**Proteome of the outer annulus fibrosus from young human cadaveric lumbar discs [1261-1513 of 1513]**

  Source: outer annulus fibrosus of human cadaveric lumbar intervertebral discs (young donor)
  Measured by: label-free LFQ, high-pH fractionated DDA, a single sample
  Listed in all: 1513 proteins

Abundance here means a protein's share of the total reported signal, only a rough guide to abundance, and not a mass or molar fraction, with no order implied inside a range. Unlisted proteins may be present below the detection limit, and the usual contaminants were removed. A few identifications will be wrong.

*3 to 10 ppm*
gene	protein id	description
ABCF1	Q8NE71	ATP-binding cassette sub-family F member 1
ABHD14B	Q96IU4	Putative protein-lysine deacylase ABHD14B
ACAA2	P42765	3-ketoacyl-CoA thiolase, mitochondrial
AKAP12	Q02952	A-kinase anchor protein 12
ALAD	P13716	Delta-aminolevulinic acid dehydratase
ALDH7A1	P49419	Alpha-aminoadipic semialdehyde dehydrogenase
ALYREF	Q86V81	THO complex subunit 4
ANPEP	P15144	Aminopeptidase N
AP2A2	O94973	AP-2 complex subunit alpha-2
ARL3	P36405	ADP-ribosylation factor-like protein 3
ARPC3	O15145	Actin-related protein 2/3 complex subunit 3
ASAH1	Q13510	Acid ceramidase
ATIC	P31939	Bifunctional purine biosynthesis protein ATIC
BCAT1	P54687	Branched-chain-amino-acid aminotransferase, cytosolic
C1QBP	Q07021	Complement component 1 Q subcomponent-binding protein, mitochondrial
C1QTNF7	Q9BXJ2	Complement C1q tumor necrosis factor-related protein 7
CA9	Q16790	Carbonic anhydrase 9
CCDC6	Q16204	Coiled-coil domain-containing protein 6
CD55	P08174	Complement decay-accelerating factor
COPB1	P53618	Coatomer subunit beta
COPB2	P35606	Coatomer subunit beta'
CROCC	Q5TZA2	Rootletin
CSF1R	P07333	Macrophage colony-stimulating factor 1 receptor
DCTN1	Q14203	Dynactin subunit 1
DDX1	Q92499	ATP-dependent RNA helicase DDX1
DIPK2A	Q8NDZ4	Divergent protein kinase domain 2A
DMD	P11532	Dystrophin
DYNLRB1/DYNLRB2	Q9NP97	Dynein light chain roadblock-type 1
EIF2S1	P05198	Eukaryotic translation initiation factor 2 subunit 1
EIF5	P55010	Eukaryotic translation initiation factor 5
ELAVL1	Q15717	ELAV-like protein 1
ENDOD1	O94919	Endonuclease domain-containing 1 protein
EPS15L1	Q9UBC2	Epidermal growth factor receptor substrate 15-like 1
ERP29	P30040	Endoplasmic reticulum resident protein 29
FASN	P49327	Fatty acid synthase
FBP2	O00757	Fructose-1,6-bisphosphatase isozyme 2
FKBP10	Q96AY3	Peptidyl-prolyl cis-trans isomerase FKBP10
FUCA1	P04066	Tissue alpha-L-fucosidase
GALE	Q14376	UDP-glucose 4-epimerase
GALNT16	Q8N428	Polypeptide N-acetylgalactosaminyltransferase 16
GARS1	P41250	Glycine--tRNA ligase
GLOD4	Q9HC38	Glyoxalase domain-containing protein 4
GLS	O94925	Glutaminase kidney isoform, mitochondrial
HLA-DRA	P01903	HLA class II histocompatibility antigen, DR alpha chain
HMGB2	P26583	High mobility group protein B2
HSPA4	P34932	Heat shock 70 kDa protein 4
HYOU1	Q9Y4L1	Hypoxia up-regulated protein 1
IGHV3-64D	A0A0J9YX35	Immunoglobulin heavy variable 3-64D
LRPAP1	P30533	Alpha-2-macroglobulin receptor-associated protein
LRRC59	Q96AG4	Leucine-rich repeat-containing protein 59
MAPRE1	Q15691	Microtubule-associated protein RP/EB family member 1
MTPN	P58546	Myotrophin
MYBPC1	Q00872	Myosin-binding protein C, slow-type
MYOM2	P54296	Myomesin-2
PAICS	P22234	Bifunctional phosphoribosylaminoimidazole carboxylase/phosphoribosylaminoimidazole succinocarboxamide synthetase
PEA15	Q15121	Astrocytic phosphoprotein PEA-15
PHB2	Q99623	Prohibitin-2
PNPO	Q9NVS9	Pyridoxine-5'-phosphate oxidase
PODN	Q7Z5L7	Podocan
PPP1R7	Q15435	Protein phosphatase 1 regulatory subunit 7
PROZ	P22891	Vitamin K-dependent protein Z
PSMD12	O00232	26S proteasome non-ATPase regulatory subunit 12
PSMD4	P55036	26S proteasome non-ATPase regulatory subunit 4
PSMD5	Q16401	26S proteasome non-ATPase regulatory subunit 5
PSME2	Q9UL46	Proteasome activator complex subunit 2
PTGES3	Q15185	Prostaglandin E synthase 3
PTGR1	Q14914	Prostaglandin reductase 1
RAB23	Q9ULC3	Ras-related protein Rab-23
REXO2	Q9Y3B8	Oligoribonuclease, mitochondrial
RHOB	P62745	Rho-related GTP-binding protein RhoB
RNPS1	Q15287	RNA-binding protein with serine-rich domain 1
RO60	P10155	RNA-binding protein RO60
RPL23	P62829	Large ribosomal subunit protein uL14
RPS21	P63220	Small ribosomal subunit protein eS21
SARNP	P82979	SAP domain-containing ribonucleoprotein
SDC2	P34741	Syndecan-2
SDHB	P21912	Succinate dehydrogenase [ubiquinone] iron-sulfur subunit, mitochondrial
SEPTIN5	Q99719	Septin-5
SERPINA10	Q9UK55	Protein Z-dependent protease inhibitor
SH3BGR	P55822	SH3 domain-binding glutamic acid-rich protein
SH3GL1	Q99961	Endophilin-A2
SLC25A4	P12235	ADP/ATP translocase 1
SLIT3	O75094	Slit homolog 3 protein
SMC3	Q9UQE7	Structural maintenance of chromosomes protein 3
SMS	P52788	Spermine synthase
SNRNP70	P08621	U1 small nuclear ribonucleoprotein 70 kDa
SNRPF	P62306	Small nuclear ribonucleoprotein F
SNX6	Q9UNH7	Sorting nexin-6
SPART	Q8N0X7	Spartin
SPON1	Q9HCB6	Spondin-1
ST6GAL1	P15907	Beta-galactoside alpha-2,6-sialyltransferase 1
STRAP	Q9Y3F4	Serine-threonine kinase receptor-associated protein
SUSD2	Q9UGT4	Sushi domain-containing protein 2
TCAP	O15273	Telethonin
TPR	P12270	Nucleoprotein TPR
UBE2K	P61086	Ubiquitin-conjugating enzyme E2 K
UQCRC1	P31930	Cytochrome b-c1 complex subunit 1, mitochondrial

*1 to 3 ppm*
symbol	accession	protein name
ADAMTSL4	Q6UY14	ADAMTS-like protein 4
ALDH5A1	P51649	Succinate-semialdehyde dehydrogenase, mitochondrial
ALDH6A1	Q02252	Methylmalonate-semialdehyde/malonate-semialdehyde dehydrogenase [acylating], mitochondrial
AMPD1	P23109	AMP deaminase 1
AP2A1	O95782	AP-2 complex subunit alpha-1
ARCN1	P48444	Coatomer subunit delta
B3GNT9	Q6UX72	UDP-GlcNAc:betaGal beta-1,3-N-acetylglucosaminyltransferase 9
BAG2	O95816	BAG family molecular chaperone regulator 2
BCAM	P50895	Basal cell adhesion molecule
BCAP31	P51572	B-cell receptor-associated protein 31
BZW1	Q7L1Q6	eIF5-mimic protein 2
CAPN1	P07384	Calpain-1 catalytic subunit
CCN1	O00622	CCN family member 1
CCT6A	P40227	T-complex protein 1 subunit zeta
CD163	Q86VB7	Scavenger receptor cysteine-rich type 1 protein M130
CKMT2	P17540	Creatine kinase S-type, mitochondrial
CLIC3	O95833	Chloride intracellular channel protein 3
CNBP	P62633	CCHC-type zinc finger nucleic acid binding protein
COL28A1	Q2UY09	Collagen alpha-1(XXVIII) chain
COPZ1	P61923	Coatomer subunit zeta-1
CORO1B	Q9BR76	Coronin-1B
CRLF1	O75462	Cytokine receptor-like factor 1
CRYL1	Q9Y2S2	Lambda-crystallin homolog
CTBS	Q01459	Di-N-acetylchitobiase
CYCS	P99999	Cytochrome c
CYFIP1	Q7L576	Cytoplasmic FMR1-interacting protein 1
DCXR	Q7Z4W1	L-xylulose reductase
DDAH1	O94760	N(G),N(G)-dimethylarginine dimethylaminohydrolase 1
DDI2	Q5TDH0	Protein DDI1 homolog 2
DDT/DDTL	P30046	D-dopachrome decarboxylase
DECR1	Q16698	2,4-dienoyl-CoA reductase [(3E)-enoyl-CoA-producing], mitochondrial
EIF3G	O75821	Eukaryotic translation initiation factor 3 subunit G
ENOPH1	Q9UHY7	Enolase-phosphatase E1
EPS8L2	Q9H6S3	Epidermal growth factor receptor kinase substrate 8-like protein 2
ERLIN2	O94905	Erlin-2
EWSR1	Q01844	RNA-binding protein EWS
FAM3C	Q92520	Protein FAM3C
FDPS	P14324	Farnesyl pyrophosphate synthase
FGF2	P09038	Fibroblast growth factor 2
FKBP7	Q9Y680	Peptidyl-prolyl cis-trans isomerase FKBP7
FLOT1	O75955	Flotillin-1
GCLC	P48506	Glutamate--cysteine ligase catalytic subunit
GLRX3	O76003	Glutaredoxin-3
GMFG	O60234	Glia maturation factor gamma
GNLY	P22749	Granulysin
GNS	P15586	N-acetylglucosamine-6-sulfatase
GORASP2	Q9H8Y8	Golgi reassembly-stacking protein 2
GSTT1	P30711	Glutathione S-transferase theta-1
GSTT2B/GSTT2	P0CG30	Glutathione S-transferase theta-2B
HDDC2	Q7Z4H3	5'-deoxynucleotidase HDDC2
HNRNPAB	Q99729	Heterogeneous nuclear ribonucleoprotein A/B
HNRNPUL1	Q9BUJ2	Heterogeneous nuclear ribonucleoprotein U-like protein 1
HPRT1	P00492	Hypoxanthine-guanine phosphoribosyltransferase
HS3ST1	O14792	Heparan sulfate glucosamine 3-O-sulfotransferase 1
HYAL1	Q12794	Hyaluronidase-1
IGFALS	P35858	Insulin-like growth factor-binding protein complex acid labile subunit
ITGA5	P08648	Integrin alpha-5
KGD4	P82909	Alpha-ketoglutarate dehydrogenase component 4
KHDRBS1	Q07666	KH domain-containing, RNA-binding, signal transduction-associated protein 1
KLHL41	O60662	Kelch-like protein 41
LEMD2	Q8NC56	LEM domain-containing protein 2
LMNB1	P20700	Lamin-B1
LRRC47	Q8N1G4	Leucine-rich repeat-containing protein 47
MASP1	P48740	Mannan-binding lectin serine protease 1
ME1	P48163	NADP-dependent malic enzyme
MESD	Q14696	LRP chaperone MESD
MIA3	Q5JRA6	Transport and Golgi organization protein 1 homolog
MLEC	Q14165	Malectin
MMP9	P14780	Matrix metalloproteinase-9
MOGS	Q13724	Mannosyl-oligosaccharide glucosidase
MTA2	O94776	Metastasis-associated protein MTA2
MTDH	Q86UE4	Protein LYRIC
MXRA8	Q9BRK3	Matrix remodeling-associated protein 8
MYBPC2	Q14324	Myosin-binding protein C, fast-type
NCAM1	P13591	Neural cell adhesion molecule 1
NDUFA10	O95299	NADH dehydrogenase [ubiquinone] 1 alpha subcomplex subunit 10, mitochondrial
NEGR1	Q7Z3B1	Neuronal growth regulator 1
NENF	Q9UMX5	Neudesin
NIT2	Q9NQR4	Omega-amidase NIT2
OGDH	Q02218	2-oxoglutarate dehydrogenase complex component E1
PADI2	Q9Y2J8	Protein-arginine deiminase type-2
PAFAH1B3	Q15102	Platelet-activating factor acetylhydrolase IB subunit alpha1
PALM	O75781	Paralemmin-1
PAXX	Q9BUH6	Protein PAXX
PBDC1	Q9BVG4	Protein PBDC1
PCBP2	Q15366	Poly(rC)-binding protein 2
PCNA	P12004	Proliferating cell nuclear antigen
PDGFD	Q9GZP0	Platelet-derived growth factor D
PDHA1	P08559	Pyruvate dehydrogenase E1 component subunit alpha, somatic form, mitochondrial
PDP1	Q9P0J1	[Pyruvate dehydrogenase [acetyl-transferring]]-phosphatase 1, mitochondrial
PEF1	Q9UBV8	Peflin
PEPD	P12955	Xaa-Pro dipeptidase
PFDN6	O15212	Prefoldin subunit 6
PGRMC1	O00264	Membrane-associated progesterone receptor component 1
PHPT1	Q9NRX4	14 kDa phosphohistidine phosphatase
PRKACA/PRKACB	P17612	cAMP-dependent protein kinase catalytic subunit alpha
PRKCA	P17252	Protein kinase C alpha type
PSMC1	P62191	26S proteasome regulatory subunit 4
PSMC5	P62195	26S proteasome regulatory subunit 8
PTPRS	Q13332	Receptor-type tyrosine-protein phosphatase S
QPCT	Q16769	Glutaminyl-peptide cyclotransferase
RALB	P11234	Ras-related protein Ral-B
RANBP3	Q9H6Z4	Ran-binding protein 3
RECQL	P46063	ATP-dependent DNA helicase Q1
RPS15A	P62244	Small ribosomal subunit protein uS8
RRAS2	P62070	Ras-related protein R-Ras2
SART3	Q15020	Spliceosome associated factor 3, U4/U6 recycling protein
SDHA	P31040	Succinate dehydrogenase [ubiquinone] flavoprotein subunit, mitochondrial
SEC22B	O75396	Vesicle-trafficking protein SEC22b
SERPINB2	P05120	Plasminogen activator inhibitor 2
SF3A1	Q15459	Splicing factor 3A subunit 1
SLC16A1	P53985	Monocarboxylate transporter 1
SNAP23	O00161	Synaptosomal-associated protein 23
SNX1	Q13596	Sorting nexin-1
SQOR	Q9Y6N5	Sulfide:quinone oxidoreductase, mitochondrial
SRL	Q86TD4	Sarcalumenin
SRM	P19623	Spermidine synthase
SRP72	O76094	Signal recognition particle subunit SRP72
SRRM2	Q9UQ35	Serine/arginine repetitive matrix protein 2
SRSF5	Q13243	Serine/arginine-rich splicing factor 5
SRSF9	Q13242	Serine/arginine-rich splicing factor 9
SUCLG2	Q96I99	Succinate--CoA ligase [GDP-forming] subunit beta, mitochondrial
SUN2	Q9UH99	SUN domain-containing protein 2
TCERG1	O14776	Transcription elongation regulator 1
THTPA	Q9BU02	Thiamine-triphosphatase
TMT1A	Q9H8H3	Thiol S-methyltransferase TMT1A
TRPV4	Q9HBA0	Transient receptor potential cation channel subfamily V member 4
TXNDC17	Q9BRA2	Thioredoxin domain-containing protein 17
U2AF2	P26368	Splicing factor U2AF 65 kDa subunit
UBQLN2	Q9UHD9	Ubiquilin-2
UBTF	P17480	Nucleolar transcription factor 1
VAPA	Q9P0L0	Vesicle-associated membrane protein-associated protein A
WARS1	P23381	Tryptophan--tRNA ligase, cytoplasmic
XPNPEP1	Q9NQW7	Xaa-Pro aminopeptidase 1
XPO1	O14980	Exportin-1

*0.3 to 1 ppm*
gene name	accession	protein name
COPZ2	Q9P299	Coatomer subunit zeta-2
COX7A1	P24310	Cytochrome c oxidase subunit 7A1, mitochondrial
CPSF6	Q16630	Cleavage and polyadenylation specificity factor subunit 6
EDF1	O60869	Endothelial differentiation-related factor 1
GFRA1	P56159	GDNF family receptor alpha-1
IHH	Q14623	Indian hedgehog protein
IMPA1	P29218	Inositol monophosphatase 1
MAP1LC3B/MAP1LC3B2	Q9GZQ8	Microtubule-associated protein 1 light chain 3 beta
MYOM1	P52179	Myomesin-1
NAXE	Q8NCW5	NAD(P)H-hydrate epimerase
PDCD10	Q9BUL8	Programmed cell death protein 10
PDS5B	Q9NTI5	Sister chromatid cohesion protein PDS5 homolog B
PMVK	Q15126	Phosphomevalonate kinase
QNG1	Q5T6V5	Queuosine 5'-phosphate N-glycosylase/hydrolase
RPS15	P62841	Small ribosomal subunit protein uS19
SFN	P31947	14-3-3 protein sigma
SMARCA5	O60264	SWI/SNF-related matrix-associated actin-dependent regulator of chromatin subfamily A member 5
TM9SF4	Q92544	Transmembrane 9 superfamily member 4
VSIG4	Q9Y279	V-set and immunoglobulin domain-containing protein 4
WDFY1	Q8IWB7	WD repeat and FYVE domain-containing protein 1
YKT6	O15498	Synaptobrevin homolog YKT6